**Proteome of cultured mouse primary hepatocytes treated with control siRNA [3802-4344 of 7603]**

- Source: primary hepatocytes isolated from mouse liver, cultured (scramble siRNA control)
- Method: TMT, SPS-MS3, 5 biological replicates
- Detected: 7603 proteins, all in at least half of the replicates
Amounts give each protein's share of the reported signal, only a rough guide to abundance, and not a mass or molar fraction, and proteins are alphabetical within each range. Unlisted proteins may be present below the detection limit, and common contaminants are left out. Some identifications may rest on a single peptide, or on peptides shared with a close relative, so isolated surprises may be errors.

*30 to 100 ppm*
RIKEN cDNA 2900026A02 gene (2900026A02Rik); Palmitoyl-protein thioesterase ABHD10, mitochondrial (Abhd10); Acyl-coenzyme A thioesterase 11 (Acot11); Beta-centractin (Actr1b); Uncharacterized aarF domain-containing protein kinase 2 (Adck2); ADP-ribosylhydrolase ARH1 (Adprh); Apoptosis-enhancing nuclease (Aen); Uncharacterized protein C11orf96 homolog (Ag2); A-kinase anchor protein 10, mitochondrial (Akap10); 5-aminolevulinate synthase, erythroid-specific, mitochondrial (Alas2); Chitobiosyldiphosphodolichol beta-mannosyltransferase (Alg1).
Dol-P-Glc:Glc(2)Man(9)GlcNAc(2)-PP-Dol alpha-1,2-glucosyltransferase (Alg10b); UDP-N-acetylglucosamine transferase subunit ALG14 (Alg14); RNA demethylase ALKBH5 (Alkbh5); N-acetylglucosamine-6-phosphate deacetylase (Amdhd2); Alpha-amylase 1 (Amy1); Protein angel homolog 2 (Angel2); Ankyrin repeat domain-containing protein 26 (Ankrd26); Ankyrin repeat domain-containing protein 46 (Ankrd46); Anoctamin-10 (Ano10); AP-4 complex subunit beta-1 (Ap4b1); AP-4 complex subunit epsilon-1 (Ap4e1).
Apolipoprotein A-V (Apoa5); Apolipoprotein M (Apom); DCC-interacting protein 13-beta (Appl2); Rho GTPase-activating protein 17 (Arhgap17); Rho GTPase-activating protein 42 (Arhgap42); Rho GTPase-activating protein 5 (Arhgap5); Rho guanine nucleotide exchange factor (GEF) 11 (Arhgef11); ADP-ribosylation factor-like protein 3 (Arl3); ADP-ribosylation factor-like protein 6 (Arl6); ADP-ribosylation factor-like protein 6-interacting protein 1 (Arl6ip1); Armadillo repeat-containing protein 10 (Armc10).
Armadillo repeat-containing protein 8 (Armc8); Armadillo repeat-containing X-linked protein 3 (Armcx3); Actin-related protein 2/3 complex subunit 5-like protein (Arpc5l); Arpin (Arpin); Arylsulfatase A (Arsa); Autophagy protein 5 (Atg5); Calcium-transporting ATPase type 2C member 1 (Atp2c1); ATPase inhibitor, mitochondrial (Atp5if1); ATP synthase F(0) complex subunit k, mitochondrial (Atp5mk); ATP synthase peripheral stalk subunit F6, mitochondrial (Atp5pf); V-type proton ATPase 116 kDa subunit a 2 (Atp6v0a2).
V-type proton ATPase subunit D (Atp6v1d); V-type proton ATPase subunit F (Atp6v1f); Copper-transporting ATPase 2 (Atp7b); ATP synthase mitochondrial F1 complex assembly factor 1 (Atpaf1); ATP synthase subunit C lysine N-methyltransferase (Atpsckmt); Ataxin-3 (Atxn3); BRISC and BRCA1-A complex member 2 (Babam2); BAG family molecular chaperone regulator 1 (Bag1); BAG family molecular chaperone regulator 4 (Bag4); BAG family molecular chaperone regulator 5 (Bag5); Bcl-2 homologous antagonist/killer (Bak1).
Barrier-to-autointegration factor (Banf1); Apoptosis regulator BAX (Bax); Breast cancer anti-estrogen resistance protein 1 (Bcar1); Breakpoint cluster region protein (Bcr); BolA-like protein 2 (Bola2); Ribosome biogenesis protein BOP1 (Bop1); Protein bassoon (Bsn); Biotinidase (Btd); Complement C1r subcomponent-like protein (C1rl); Carbonic anhydrase 14 (Ca14); Carbonic anhydrase 2 (Ca2).
Cell adhesion molecule 1 (Cadm1); Calpain-7 (Capn7); Carnosine N-methyltransferase (Carnmt1); Caspase-6 (Casp6); Caspase-7 (Casp7); Coiled-coil domain-containing protein 124 (Ccdc124); Coiled-coil domain-containing protein 127 (Ccdc127); Coiled-coil domain-containing protein 167 (Ccdc167); Coiled-coil domain-containing protein 9 (Ccdc9); Coiled-coil domain-containing protein 91 (Ccdc91); Vacuolar fusion protein CCZ1 homolog (Ccz1).
CD151 antigen (Cd151); CD9 antigen (Cd9); Ubiquitin-conjugating enzyme E2 R1 (Cdc34); Hsp90 co-chaperone Cdc37-like 1 (Cdc37l1); Cyclin-dependent kinase 18 (Cdk18); Centrosomal protein of 170 kDa protein B (Cep170b); Choline/ethanolaminephosphotransferase 1 (Cept1); Ceramide transfer protein (Cert1); Small ribosomal subunit protein mS37 (Chchd1); Coiled-coil-helix-coiled-coil-helix domain-containing protein 2 (Chchd2); Chromodomain-helicase-DNA-binding protein 5 (Chd5).
Charged multivesicular body protein 2a (Chmp2a); Charged multivesicular body protein 5 (Chmp5); H(+)/Cl(-) exchange transporter 3 (Clcn3); Metal transporter CNNM4 (Cnnm4); Collagen alpha-1(XII) chain (Col12a1); COMM domain-containing protein 2 (Commd2); COMM domain-containing protein 9 (Commd9); COP9 signalosome complex subunit 6 (Cops6); COP9 signalosome complex subunit 7b (Cops7b); Atypical kinase COQ8B, mitochondrial (Coq8b); Cytoplasmic polyadenylation element-binding protein 2 (Cpeb2).
Cytoplasmic polyadenylation element-binding protein 4 (Cpeb4); Cleavage and polyadenylation specificity factor subunit 7 (Cpsf7); Histone lysine acetyltransferase CREBBP (Crebbp); Crystallin beta-gamma domain-containing 1 (Crybg1); Casein kinase I isoform gamma-3 (Csnk1g3); Cleavage stimulation factor subunit 2 tau variant (Cstf2t); RNA polymerase II subunit A C-terminal domain phosphatase (Ctdp1); Ubiquitin carboxyl-terminal hydrolase CYLD (Cyld); Cytochrome P450, family 2, subfamily c, polypeptide 67 (Cyp2c67); Cytochrome P450, family 4, subfamily f, polypeptide 37 (Cyp4f37); Diacylglycerol lipase-beta (Daglb).
Lariat debranching enzyme (Dbr1); DDB1- and CUL4-associated factor 1 (Dcaf1); DDB1- and CUL4-associated factor 7 (Dcaf7); Dynactin subunit 4 (Dctn4); Probable ATP-dependent RNA helicase DDX41 (Ddx41); Probable ATP-dependent RNA helicase DDX49 (Ddx49); Probable ATP-dependent RNA helicase DDX52 (Ddx52); DENN domain-containing protein 11 (Dennd11); Derlin-1 (Derl1); Deoxyhypusine synthase (Dhps); Dehydrogenase/reductase SDR family member 13 (Dhrs13).
Disco-interacting protein 2 homolog C (Dip2c); Dynein axonemal assembly factor 5 (Dnaaf5); DnaJ homolog subfamily B member 2 (Dnajb2); DnaJ homolog subfamily C member 28 (Dnajc28); DNA (cytosine-5)-methyltransferase 1 (Dnmt1); DNA (cytosine-5)-methyltransferase 3A (Dnmt3a); tRNA-dihydrouridine(47) synthase (Dus3l); Deoxyuridine 5'-triphosphate nucleotidohydrolase (Dut); Cytoplasmic dynein 1 intermediate chain 2 (Dync1i2); Dynein light chain 1, cytoplasmic (Dynll1); Dynein light chain roadblock-type 1 (Dynlrb1).
Enhancer of mRNA-decapping protein 3 (Edc3); EH domain-binding protein 1 (Ehbp1); Very long chain fatty acid elongase 2 (Elovl2); Very long chain fatty acid elongase 7 (Elovl7); Elongator complex protein 4 (Elp4); Elongator complex protein 6 (Elp6); Echinoderm microtubule-associated protein-like 3 (Eml3); Enolase-phosphatase E1 (Enoph1); Band 4.1-like protein 4B (Epb41l4b); Ephrin type-B receptor 4 (Ephb4); EPM2A-interacting protein 1 (Epm2aip1).
GTPase Era, mitochondrial (Eral1); Receptor tyrosine-protein kinase erbB-3 (Erbb3); Ergosterol biosynthetic protein 28 homolog (Erg28); Serine/threonine-protein kinase/endoribonuclease IRE1 (Ern1); Electron transfer flavoprotein regulatory factor 1 (Etfrf1); Exonuclease 3'-5' domain-containing protein 2 (Exd2); Tissue factor (F3); Fas apoptotic inhibitory molecule 1 (Faim); Protein FAM25A (Fam25a); Protein FAM3A (Fam3a); Protein FAM91A1 (Fam91a1).
F-box only protein 6 (Fbxo6); Four and a half LIM domains protein 2 (Fhl2); Four and a half LIM domains protein 3 (Fhl3); Protein farnesyltransferase/geranylgeranyltransferase type-1 subunit alpha (Fnta); Follistatin (Fst); FUN14 domain-containing protein 2 (Fundc2); Frataxin, mitochondrial (Fxn); FYVE and coiled-coil domain-containing protein 1 (Fyco1); Gamma-aminobutyric acid receptor-associated protein-like 2 (Gabarapl2); Polypeptide N-acetylgalactosaminyltransferase 1 (Galnt1); Neutral alpha-glucosidase C (Ganc).
GTP cyclohydrolase 1 feedback regulatory protein (Gchfr); Glycine cleavage system H protein, mitochondrial (Gcsh); Gem (Nuclear organelle) associated protein 4 (Gemin4); ADP-ribosylation factor-binding protein GGA1 (Gga1); PDZ domain-containing protein GIPC1 (Gipc1); ARF GTPase-activating protein GIT2 (Git2); D-glucuronyl C5-epimerase (Glce); Glycolipid transfer protein domain-containing protein 2 (Gltpd2); Predicted gene 20431 (Gm20431); Ganglioside GM2 activator (Gm2a); Predicted gene 43302 (Gm43302).
Guanine nucleotide-binding protein G(I)/G(S)/G(O) subunit gamma-12 (Gng12); Golgi reassembly-stacking protein 1 (Gorasp1); G patch domain-containing protein 8 (Gpatch8); Protein GPR107 (Gpr107); G-protein coupled receptor family C group 5 member C (Gprc5c); G protein-regulated inducer of neurite outgrowth 3 (Gprin3); Transcription initiation factor IIB (Gtf2b); General transcription factor IIH subunit 4 (Gtf2h4); Putative GTP-binding protein 6 (Gtpbp6); Translation factor Guf1, mitochondrial (Guf1); Histone H3.3C (H3-5).
Hepcidin (Hamp); HCLS1-associated protein X-1 (Hax1); Homocysteine-responsive endoplasmic reticulum-resident ubiquitin-like domain member 2 protein (Herpud2); Biotin--protein ligase (Hlcs); High mobility group protein B3 (Hmgb3); Homer protein homolog 2 (Homer2); Histidine-rich glycoprotein (Hrg); Iron-sulfur cluster co-chaperone protein HscB (Hscb); Hsp70-binding protein 1 (Hspbp1); IgE-binding protein (Iap); Probable gluconokinase (Idnk).
Immunoglobulin heavy constant gamma 2B (Ighg2b); DNA-binding protein SMUBP-2 (Ighmbp2); U3 small nucleolar ribonucleoprotein protein IMP4 (Imp4); Inositol monophosphatase 2 (Impa2); Type II inositol 1,4,5-trisphosphate 5-phosphatase (Inpp5b); Phosphatidylinositide phosphatase SAC2 (Inpp5f); Phosphatidylinositol 3,4,5-trisphosphate 5-phosphatase 2 (Inppl1); Integrator complex subunit 11 (Ints11); Integrator complex subunit 12 (Ints12); Integrator complex subunit 2 (Ints2); Integrator complex subunit 9 (Ints9).
Immunity-related GTPase family M protein 2 (Irgm2); Inter-alpha-trypsin inhibitor heavy chain H1 (Itih1); Inter-alpha-trypsin inhibitor heavy chain H3 (Itih3); Probable JmjC domain-containing histone demethylation protein 2C (Jmjd1c); Transcription factor JunD (Jund); ER lumen protein-retaining receptor 3 (Kdelr3); Alpha-ketoglutarate dehydrogenase component 4 (Kgd4); Uncharacterized protein KIAA2013 (Kiaa2013); Kinesin-like protein KIF13A (Kif13a); Kinesin-associated protein 3 (Kifap3); KIF-binding protein (Kifbp).
Kinesin light chain (Klc2); HMW kininogen-II (Kng2); Importin subunit alpha-3 (Kpna4); Keratin, type I cytoskeletal 19 (Krt19); Phosphatidylcholine-sterol acyltransferase (Lcat); L-lactate dehydrogenase B chain (Ldhb); Low density lipoprotein receptor adapter protein 1 (Ldlrap1); Leukocyte receptor cluster member 8 homolog (Leng8); Legumain (Lgmn); Phospholysine phosphohistidine inorganic pyrophosphate phosphatase (Lhpp); Hepatic triacylglycerol lipase (Lipc).
VIP36-like protein (Lman2l); G-protein coupled receptor-associated protein LMBRD2 (Lmbrd2); Lipase maturation factor 2 (Lmf2); Volume-regulated anion channel subunit LRRC8A (Lrrc8a); U6 snRNA-associated Sm-like protein LSm2 (Lsm2); U6 snRNA-associated Sm-like protein LSm7 (Lsm7); Putative RNA-binding protein Luc7-like 1 (Luc7l); LYR motif-containing protein 2 (Lyrm2); Protein MAK16 homolog (Mak16); Epididymis-specific alpha-mannosidase (Man2b2); Protein MANBAL (Manbal).
Mitogen-activated protein kinase kinase kinase kinase 3 (Map4k3); Methionine--tRNA ligase, mitochondrial (Mars2); Methyl-CpG-binding domain protein 1 (Mbd1); Acyl-coenzyme A thioesterase MBLAC2 (Mblac2); Membrane-bound acylglycerophosphatidylinositol O-acyltransferase MBOAT7 (Mboat7); Magnesium-dependent phosphatase 1 (Mdp1); Mediator of RNA polymerase II transcription subunit 1 (Med1); Mediator of RNA polymerase II transcription subunit 14 (Med14); Mediator of RNA polymerase II transcription subunit 17 (Med17); Hepatocyte growth factor receptor (Met); RNA N(6)-adenosine-methyltransferase METTL16 (Mettl16).
Microfibrillar-associated protein 1A (Mfap1a); Mitochondrial fission factor (Mff); MICOS complex subunit MIC13 (Micos13); Migration and invasion enhancer 1 (Mien1); Mitoguardin 2 (Miga2); MMS19 nucleotide excision repair protein homolog (Mms19); CDK-activating kinase assembly factor MAT1 (Mnat1); MOB kinase activator 2 (Mob2); Mortality factor 4-like protein 1 (Morf4l1); Motile sperm domain-containing protein 1 (Mospd1); Multiple PDZ domain protein (Mpdz).
Double-strand break repair protein MRE11 (Mre11); rRNA methyltransferase 2, mitochondrial (Mrm2); Maestro heat-like repeat-containing protein family member 1 (Mroh1); Large ribosomal subunit protein uL14m (Mrpl14); Large ribosomal subunit protein uL23m (Mrpl23); Large ribosomal subunit protein bL28m (Mrpl28); Large ribosomal subunit protein mL49 (Mrpl49); Large ribosomal subunit protein mL51 (Mrpl51); Large ribosomal subunit protein mL53 (Mrpl53); Small ribosomal subunit protein mS23 (Mrps23); Small ribosomal subunit protein bS6m (Mrps6).
Transcription termination factor 4, mitochondrial (Mterf4); Mitochondrial ribosome-associated GTPase 1 (Mtg1); Mitochondrial transcription rescue factor 1 (Mtres1); Mitochondrial translation release factor in rescue (Mtrfr); Major urinary protein 25 (Mup3); Multivesicular body subunit 12A (Mvb12a); Myosin light chain 3 (Myl3); Unconventional myosin-IXa (Myo9a); N-acetyltransferase 8 (Nat8); Neurobeachin-like 1 (Nbeal1); Nuclear cap-binding protein subunit 2 (Ncbp2).
Nuclear receptor corepressor 1 (Ncor1); Nuclear receptor corepressor 2 (Ncor2); Arginine-hydroxylase NDUFAF5, mitochondrial (Ndufaf5); Protein NEDD1 (Nedd1); E3 ubiquitin-protein ligase NEDD4-like (Nedd4l); Negative elongation factor D (Nelfcd); Nuclear factor interleukin-3-regulated protein (Nfil3); Nuclear factor 1 X-type (Nfix); NHL repeat-containing protein 3 (Nhlrc3); Nischarin (Nisch); Nitric oxide-associated protein 1 (Noa1).
Nucleolar complex protein 4 homolog (Noc4l); Nocturnin (Noct); Nucleolar MIF4G domain-containing protein 1 (Nom1); Nucleolar protein 16 (Nop16); Nitric oxide synthase-interacting protein (Nosip); Neuroplastin (Nptn); Nuclear receptor-binding factor 2 (Nrbf2); Nuclear receptor-binding protein (Nrbp1); 5-cytosine rRNA methyltransferase NSUN4 (Nsun4); 28S rRNA (cytosine-C(5))-methyltransferase (Nsun5); NudC domain-containing protein 3 (Nudcd3).
Nucleoporin Nup37 (Nup37); Prolyl 3-hydroxylase OGFOD1 (Ogfod1); Optic atrophy 3 protein homolog (Opa3); Osteoclast-stimulating factor 1 (Ostf1); Phosphofurin acidic cluster sorting protein 1 (Pacs1); Pantothenate kinase 1 (Pank1); Peroxisomal N(1)-acetyl-spermine/spermidine oxidase (Paox); Poly(A) polymerase alpha (Papola); Membrane progesterone receptor epsilon (Paqr9); Probable proline--tRNA ligase, mitochondrial (Pars2); Protein PAT1 homolog 1 (Patl1).
Protein PBDC1 (Pbdc1); Programmed cell death protein 10 (Pdcd10); Phosducin-like protein (Pdcl); Protein PET100 homolog, mitochondrial (Pet100); Geranylgeranyl transferase type-1 subunit beta (Pggt1b); Phosphoglucomutase-like protein 5 (Pgm5); CDP-diacylglycerol--glycerol-3-phosphate 3-phosphatidyltransferase, mitochondrial (Pgs1); Phosphorylated adapter RNA export protein (Phax); Polyhomeotic-like protein 3 (Phc3); Phosphorylase b kinase gamma catalytic chain, liver/testis isoform (Phkg2); Phosphatidylinositol 4-kinase beta (Pi4kb).
GPI-anchor transamidase component PIGT (Pigt); Phosphatidylinositol 4,5-bisphosphate 3-kinase catalytic subunit beta isoform (Pik3cb); 1-phosphatidylinositol 3-phosphate 5-kinase (Pikfyve); Phosphatidylinositol 5-phosphate 4-kinase type-2 beta (Pip4k2b); 85/88 kDa calcium-independent phospholipase A2 (Pla2g6); 1-phosphatidylinositol 4,5-bisphosphate phosphodiesterase eta-1 (Plch1); Perilipin-5 (Plin5); Phosphomannomutase 1 (Pmm1); RNA-binding protein PNO1 (Pno1); Patatin-like phospholipase domain-containing protein 6 (Pnpla6); Pyridoxine-5'-phosphate oxidase (Pnpo).
GDP-fucose protein O-fucosyltransferase 2 (Pofut2); DNA polymerase delta catalytic subunit (Pold1); Protein O-mannosyl-transferase 1 (Pomt1); Processing of 1, ribonuclease P/MRP family, (S. cerevisiae) (Pop1); Ribonuclease P protein subunit p20 (Pop7); Ppfia1 protein (Ppfia1); Peptidyl-prolyl cis-trans isomerase G (Ppig); Serine/threonine-protein phosphatase PP1-beta catalytic subunit (Ppp1cb); Nuclear inhibitor of protein phosphatase 1 (Ppp1r8); Palmitoyl-protein thioesterase 1 (Ppt1); Lysosomal thioesterase PPT2 (Ppt2).
cAMP-dependent protein kinase catalytic subunit beta (Prkacb); PRKR-interacting protein 1 (Prkrip1); cAMP-dependent protein kinase catalytic subunit PRKX (Prkx); Protein arginine N-methyltransferase 1 (Prmt1); Proteasome inhibitor PI31 subunit (Psmf1); Polypyrimidine tract-binding protein 1 (Ptbp1); Pentatricopeptide repeat-containing protein 1, mitochondrial (Ptcd1); Phosphatidylserine synthase 1 (Ptdss1); Tyrosine-protein phosphatase non-receptor type 2 (Ptpn2); Tyrosine-protein phosphatase non-receptor type 21 (Ptpn21); Tyrosine-protein phosphatase non-receptor type 9 (Ptpn9).
Pumilio homolog 2 (Pum2); Paxillin (Pxn); Pyrroline-5-carboxylate reductase 2 (Pycr2); Partner of Y14 and mago (Pym1); Uncharacterized protein KIAA0825 homolog (Q3UPC7); UPF0688 protein C1orf174 homolog (Q80WR5); Glutaminyl-peptide cyclotransferase-like protein (Qpctl); Sulfhydryl oxidase 1 (Qsox1); Ras-related protein Rab-11A (Rab11a); Rab11 family-interacting protein 1 (Rab11fip1); Ras-related protein Rab-33B (Rab33b).
Rab GTPase-activating protein 1-like (Rabgap1l); Double-strand-break repair protein rad21 homolog (Rad21); Ral GTPase-activating protein subunit alpha-2 (Ralgapa2); Ran-binding protein 10 (Ranbp10); RB1-inducible coiled-coil protein 1 (Rb1cc1); Histone-binding protein RBBP4 (Rbbp4); Serine hydrolase RBBP9 (Rbbp9); RNA-binding protein 7 (Rbm7); Recombining binding protein suppressor of hairless (Rbpj); RCC1 and BTB domain-containing protein 1 (Rcbtb1); Rcc1 protein (Rcc1).
RCC1-like G exchanging factor-like protein (Rcc1l); Receptor expression-enhancing protein 3 (Reep3); Replication factor C subunit 1 (Rfc1); Replication factor C subunit 2 (Rfc2); Replication factor C subunit 4 (Rfc4); Inactive rhomboid protein 2 (Rhbdf2); Rho-related GTP-binding protein RhoD (Rhod); Rab-interacting lysosomal protein (Rilp); RAB7A-interacting MON1-CCZ1 complex subunit 1 (Rimoc1); Serine/threonine-protein kinase RIO1 (Riok1); Serine/threonine-protein kinase RIO2 (Riok2).
E3 ubiquitin-protein ligase RNF149 (Rnf149); RNA-binding region-containing protein 3 (Rnpc3); RNA-binding protein with serine-rich domain 1 (Rnps1); Ribonuclease P protein subunit p40 (Rpp40); Regulation of nuclear pre-mRNA domain-containing protein 1B (Rprd1b); Small ribosomal subunit protein eS27 (Rps27); Ribosomal protein S6 kinase alpha-1 (Rps6ka1); Ribosomal RNA-processing protein 7 homolog A (Rrp7a); U3 small nucleolar RNA-interacting protein 2 (Rrp9); Protein RUFY3 (Rufy3); Protein S100-A13 (S100a13).
Protein S100-A6 (S100a6); Protein SAAL1 (Saal1); SAYSvFN domain-containing protein 1 (Saysd1); Lathosterol oxidase (Sc5d); SR-related and CTD-associated factor 4 (Scaf4); Protein SCO2 homolog, mitochondrial (Sco2); Splicing regulator SDE2 (Sde2); Epimerase family protein SDR39U1 (Sdr39u1); Signal peptidase complex catalytic subunit SEC11C (Sec11c); Sentrin-specific protease 3 (Senp3); Selenide, water dikinase 1 (Sephs1).
Serine hydrolase-like protein (Serhl); Leukocyte elastase inhibitor A (Serpinb1a); Pigment epithelium-derived factor (Serpinf1); Splicing factor 3B subunit 4 (Sf3b4); SH2B adapter protein 1 (Sh2b1); SHC-transforming protein 1 (Shc1); Leucine-rich repeat protein SHOC-2 (Shoc2); Protein Shroom1 (Shroom1); Protein Shroom3 (Shroom3); Single Ig IL-1-related receptor (Sigirr); Signal-induced proliferation-associated 1-like protein 1 (Sipa1l1).
Ileal sodium/bile acid cotransporter (Slc10a2); Solute carrier family 22 member 1 (Slc22a1); Solute carrier family 25 member 33 (Slc25a33); Mitochondrial nicotinamide adenine dinucleotide transporter SLC25A51 (Slc25a51); Long-chain fatty acid transport protein 1 (Slc27a1); High affinity copper uptake protein 1 (Slc31a1); Nucleotide sugar transporter SLC35D1 (Slc35d1); Metal cation symporter ZIP14 (Slc39a14); Choline transporter-like protein 3 (Slc44a3); SRA stem-loop-interacting RNA-binding protein, mitochondrial (Slirp); Mothers against decapentaplegic homolog 3 (Smad3).
Probable global transcription activator SNF2L2 (Smarca2); SWI/SNF-related matrix-associated actin-dependent regulator of chromatin subfamily B member 1 (Smarcb1); Telomerase-binding protein EST1A (Smg6); Spermine oxidase (Smox); SNARE-associated protein Snapin (Snapin); Alpha-1-syntrophin (Snta1); Sorting nexin-27 (Snx27); Spastin (Spast); Signal peptidase complex subunit 1 (Spcs1); Cytospin-B (Specc1); SPRY domain-containing protein 7 (Spryd7).
Serine palmitoyltransferase 1 (Sptlc1); S1 RNA-binding domain-containing protein 1 (Srbd1); Snf2-related CREBBP activator protein (Srcap); Serine racemase (Srr); Serine/arginine-rich splicing factor 10 (Srsf10); Lactosylceramide alpha-2,3-sialyltransferase (St3gal5); STAM-binding protein (Stambp); Stromal interaction molecule 2 (Stim2); Striatin-interacting protein 1 (Strip1); Striatin-interacting proteins 2 (Strip2); Syntaxin-18 (Stx18).
Syntaxin-7 (Stx7); SURP and G-patch domain-containing protein 1 (Sugp1); Sulfotransferase 1E1 (Sult1e1); Sulfotransferase (Sult5a1); SUN domain-containing protein 1 (Sun1); Synaptojanin-1 (Synj1); E3 ubiquitin-protein ligase synoviolin (Syvn1); Transcription initiation factor TFIID subunit 9 (Taf9); Phosphatidate cytidylyltransferase, mitochondrial (Tamm41); TBC1 domain family member 10A (Tbc1d10a); TBC1 domain family member 5 (Tbc1d5).
Transcription elongation factor A protein 3 (Tcea3); Tudor and KH domain-containing protein (Tdrkh); Terminal nucleotidyltransferase 4B (Tent4b); Testis-expressed protein 10 (Tex10); Trans-Golgi network integral membrane protein 1 (Tgoln1); T-cell-specific guanine nucleotide triphosphate-binding protein 2 (Tgtp2); L-threonine aldolase (Tha1); Thymocyte nuclear protein 1 (Thyn1); Mitochondrial import inner membrane translocase subunit Tim22 (Timm22); Mitochondrial import inner membrane translocase subunit Tim29 (Timm29); Transmembrane 9 superfamily member 1 (Tm9sf1).
Transmembrane emp24 domain-containing protein 1 (Tmed1); Transmembrane protein 115 (Tmem115); Transmembrane protein 120A (Tmem120a); Mechanosensitive cation channel TMEM63B (Tmem63b); Tensin-2 (Tns2); Target of Myb1 membrane trafficking protein (Tom1); Mitochondrial import receptor subunit TOM40B (Tomm40l); Mitochondrial import receptor subunit TOM5 homolog (Tomm5); Torsin-1B (Tor1b); TOX high mobility group box family member 4 (Tox4); Tubulin polymerization-promoting protein (Tppp).
Transformer-2 protein homolog alpha (Tra2a); TraB domain-containing protein (Trabd); Tumor necrosis factor receptor type 1-associated DEATH domain protein (Tradd); TRAF-type zinc finger domain-containing protein 1 (Trafd1); Trafficking protein particle complex subunit 4 (Trappc4); E3 ubiquitin-protein ligase TRIM21 (Trim21); Tripartite motif-containing protein 26 (Trim26); E3 ubiquitin-protein ligase TRIM33 (Trim33); Thyroid receptor-interacting protein 6 (Trip6); Tetratricopeptide repeat protein 27 (Ttc27); Thioredoxin domain-containing protein 11 (Txndc11).
Splicing factor U2AF 35 kDa subunit (U2af1); Ubiquitin-associated domain-containing protein 2 (Ubac2); Upstream-binding protein 1 (Ubp1); Ubiquilin-4 (Ubqln4); E3 ubiquitin-protein ligase UBR3 (Ubr3); UBX domain-containing protein 7 (Ubxn7); Serine/threonine-protein kinase ULK3 (Ulk3); Ubiquinol-cytochrome c reductase complex assembly factor 2 (Uqcc2); Cytochrome b-c1 complex subunit 9 (Uqcr10); Ubiquitin carboxyl-terminal hydrolase 25 (Usp25); Probable U3 small nucleolar RNA-associated protein 11 (Utp11).
U3 small nucleolar RNA-associated protein 18 homolog (Utp18); Something about silencing protein 10 (Utp3); Vacuolar protein sorting-associated protein 18 homolog (Vps18); Vacuolar protein sorting-associated protein 4A (Vps4a); Syndetin (Vps50); Vacuolar protein sorting-associated protein 53 homolog (Vps53); WW domain-binding protein 2 (Wbp2); WD repeat-containing protein 5 (Wdr5); Integrator complex assembly factor WDR73 (Wdr73); WD repeat-containing protein 74 (Wdr74); WAS/WASL-interacting protein family member 2 (Wipf2).
XIAP-associated factor 1 (Xaf1); Exportin-4 (Xpo4); DNA repair protein XRCC1 (Xrcc1); X-ray repair cross-complementing protein 5 (Xrcc5); Protein YIPF5 (Yipf5); Zinc finger CCCH domain-containing protein 13 (Zc3h13); Zinc finger CCCH domain-containing protein 4 (Zc3h4); Zinc finger CCCH type-containing 7B (Zc3h7b); Zinc finger CCHC domain-containing protein 17 (Zcchc17); Palmitoyltransferase ZDHHC13 (Zdhhc13); Palmitoyltransferase ZDHHC5 (Zdhhc5).
mRNA decay activator protein ZFP36L1 (Zfp36l1); Zinc finger protein-like 1 (Zfpl1); Zinc finger FYVE domain-containing protein 21 (Zfyve21); Zinc fingers and homeoboxes protein 3 (Zhx3).